Nme1nme2, Nucleoside diphosphate kinase, Mus musculus [E9PZF0]

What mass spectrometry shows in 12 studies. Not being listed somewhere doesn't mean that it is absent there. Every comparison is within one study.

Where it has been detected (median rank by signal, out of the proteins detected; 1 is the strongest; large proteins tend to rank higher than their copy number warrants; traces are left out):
• primary myoblasts | #38 of 6000 (1 study)
• fibroblasts | #110 of 7900 (1 study)
• MIN6 cells | #120 of 8300 (1 study)
• blood basophils | #140 of 3700 (1 study)
• blood myeloid cells | #240 of 6000 (1 study)
• thoracic aorta | #410 of 7900 (1 study)
• ileum | #210 of 1100 (1 study)
• ileum (Mus musculus with Schistosoma mansoni) | #250 of 1100 (1 study)
• mini-oocytes | #930 of 6000 (1 study)

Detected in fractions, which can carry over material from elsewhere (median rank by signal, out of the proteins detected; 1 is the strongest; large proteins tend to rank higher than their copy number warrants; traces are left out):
• hippocampus, cytosol | #180 of 7800 (1 study)
• tail tendon, soluble fraction | #120 of 2600 (1 study)
• tail tendon, high salt/SDS extract | #79 of 1100 (1 study)
• cerebral cortex, cytosol | #220 of 8200 (1 study)
• cerebral cortex, synaptosomes | #520 of 8100 (1 study)
• embryonic stem cells, chromatin | #1300 of 7900 (1 study)

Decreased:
• adenine-induced chronic kidney disease vs control diet, both vehicle-treated, in tibial bone marrow of adult male C57BL/6JCrl mice: 1.5x (n=5)